**Zymomonas mobilis ZMO1455 (Resolvase domain protein)**

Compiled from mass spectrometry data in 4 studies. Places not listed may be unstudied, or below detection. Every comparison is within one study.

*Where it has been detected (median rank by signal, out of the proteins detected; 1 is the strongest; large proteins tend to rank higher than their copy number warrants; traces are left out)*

- cultured cells | #1000 of 1600 (3 studies, 990 to 1100)

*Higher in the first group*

- anaerobic minimal-medium cultures of Zymomonas mobilis ZM4 grown on glucose | 6 h vs first sample during ammonium-limited shift to N2 fixation | 1.8-fold (n=3)
- Zymomonas mobilis ZM4 cultures grown anaerobically | 25% hydrolysate vs minimal medium | 1.6-fold (n=3)
- Zymomonas mobilis ZM4 cultures grown anaerobically | 100% hydrolysate vs minimal medium | 1.6-fold (n=3)